Title: DIPK1B Divergent protein kinase domain 1B, Homo sapiens

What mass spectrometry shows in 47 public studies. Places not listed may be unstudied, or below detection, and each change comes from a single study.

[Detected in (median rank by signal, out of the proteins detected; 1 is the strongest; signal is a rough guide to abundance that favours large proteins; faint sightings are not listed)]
lens capsule  rank 180 of 680 (2 studies, 160 to 200)
QBI-293 cells  rank 1800 of 7000 (1 study)
induced hepatocytes  rank 2400 of 5900 (1 study)
Purkinje cells  rank 2100 of 3400 (1 study)
HUVEC  rank 3800 of 8500 (1 study)
blood outgrowth endothelial cells  rank 4000 of 8300 (1 study)
kidney endothelial cells  rank 4000 of 8500 (1 study)
cardiac endothelial cells  rank 4100 of 8400 (1 study)
brain endothelial cells  rank 4200 of 8500 (1 study)
lung endothelial cells  rank 4200 of 8500 (1 study)
aortic endothelial cells  rank 4200 of 8600 (1 study)
SH-SY5Y cells  rank 4400 of 8700 (1 study)
KCNR cells  rank 4800 of 8700 (1 study)
endothelial colony forming cells  rank 4700 of 8300 (1 study)
HEK293T cells  rank 4400 of 7200 (3 studies, 4300 to 6500)
liver endothelial cells  rank 4900 of 8400 (1 study)
Mast97 cells  rank 5000 of 8700 (1 study)
Merkel cell carcinoma xenograft tumor (Homo sapiens with Mus musculus)  rank 5600 of 11000 (1 study)
MAST109 cells  rank 5100 of 8700 (1 study)
iPSC-derived cardiomyocytes  rank 5100 of 8600 (2 studies, 4300 to 6000)
HAP1 cells  rank 4900 of 7700 (2 studies, 4300 to 5500)
HEK293 cells  rank 5400 of 8500 (8 studies, middle half 4800 to 5800)
induced pluripotent stem cells  rank 5200 of 7800 (3 studies, 2900 to 5600)
Flp-In T-REx 293 cells  rank 5600 of 8300 (1 study)
T-REx-293 cells  rank 5800 of 8900 (1 study)
HEK293 Flp-In cells  rank 5800 of 8400 (1 study)
D283 Med cells  rank 6200 of 9600 (1 study)

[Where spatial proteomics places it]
golgi apparatus (UniProt gives endoplasmic reticulum)  Flp-In 293 cells

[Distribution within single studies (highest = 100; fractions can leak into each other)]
COG-LL-355h cells 100, NALL-1 cells 99, ALL-PO cells 97, Kasumi-2 cells 91, down to COG-LL-356h cells 26
MOLM-16 cells 100, NOMO-1 cells 33, K562 cells 13

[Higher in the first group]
14 days of differentiation (PBS) vs undifferentiated [human neural stem cells differentiated in culture for 14 days vs human neural stem cells in culture]: 1.7-fold (n=3)
chronic heat stress 39 °C for 4 days vs 37 °C, wild type [human HEK293T cells]: 1.7-fold (n=3)
NDUFAF4 knockout vs wild type [human HEK293T cells]: 1.7-fold (n=3)
NDUFB10 knockout vs wild type [human HEK293T cells]: 1.8-fold (n=3)
day 60 vs day 5 of maturation, cTnC D65A mutant [human iPSC-derived cardiomyocytes]: 3.2-fold (n=3)
day 11 of differentiation vs day 0 iPSCs [human Ff-I01 iPSCs differentiated into hepatocyte-like cells in 2D culture]: 2-fold (n=3)
day 13 of differentiation vs day 0 iPSCs [human Ff-I01 iPSCs differentiated into hepatocyte-like cells in 2D culture]: 2.3-fold (n=3)
day 21 of differentiation vs day 0 iPSCs [human Ff-I01 iPSCs differentiated into hepatocyte-like cells in 2D culture]: 2.2-fold (n=3)
DOT1L inhibitor vs DMSO [human OCI-Ly8 diffuse large B cell lymphoma cells]: 1.6-fold (n=4)
EZH2 inhibitor vs DMSO [human OCI-Ly8 diffuse large B cell lymphoma cells]: 1.9-fold (n=4)
DOT1L inhibitor plus EZH2 inhibitor vs DMSO [human OCI-Ly8 diffuse large B cell lymphoma cells]: 2.9-fold (n=4)
day 3 vs day 0 of neuronal induction, 3D culture [human ReNcell neural stem cells differentiated into neurons]: 2.2-fold (n=2)
day 8 vs day 0 of neuronal induction, 3D culture [human ReNcell neural stem cells differentiated into neurons]: 2.1-fold (n=2)
day 18 vs day 0 of neuronal induction, 3D culture [human ReNcell neural stem cells differentiated into neurons]: 2.4-fold (n=2)
DOT1L inhibitor plus EZH2 inhibitor vs DMSO [human SU-DHL-6 diffuse large B cell lymphoma cells]: 1.8-fold (n=4)

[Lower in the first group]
KRAS G13D vs wild-type KRAS expression [human HEK293 Flp-In T-REx cells with tetracycline-induced KRAS-APEX2 fusion]: 1.5-fold (n=3)
ATP5F1B knockout vs wild type [human HEK293 cells]: 1.9-fold (n=3)
hypoxia (1% O2, 1 week) vs normoxia (21% O2) [human HEK293 wild-type cells]: 2.3-fold (n=3)
doxycycline-induced SPG7 E409Q vs uninduced (DMSO) [human HEK cells with inducible His-tagged SPG7]: 1.8-fold (n=5)
chronic heat stress 39 °C for 1 day vs 37 °C, Hsp90β knockout [human HEK293T cells]: 2.2-fold (n=3)
squamous cell carcinoma vs adenocarcinoma [early-stage non-small cell lung cancer tumours]: 1.4-fold (n=32)

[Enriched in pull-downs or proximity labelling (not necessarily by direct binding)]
RP11-433J24.5 microprotein pull-down vs FLAG control [anti-FLAG pull-downs from human cells expressing FLAG-tagged constructs]: quantified only in RP11-433J24.5 bait (n=3)
with hydroxylamine vs without hydroxylamine [acyl-biotin exchange pull-downs from human HEK293T cells]: 4.5-fold (n=2)
PLD3-FLAG pull-down vs untagged PLD3 control [anti-FLAG pull-downs from human HEK293T cells co-expressing PLD3 and FICD]: quantified only in PLD3-FLAG bait (n=3)
PRICKLE3 miniTurboID vs miniTurboID alone [streptavidin pull-downs of biotinylated proteins from human HEK293 T-REx cells expressing miniTurboID-V5]: 3.8-fold (n=5)

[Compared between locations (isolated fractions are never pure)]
late vs early endosomes, infected without amphotericin B [Homo sapiens A549 cells]: 5.5-fold lower (n=3)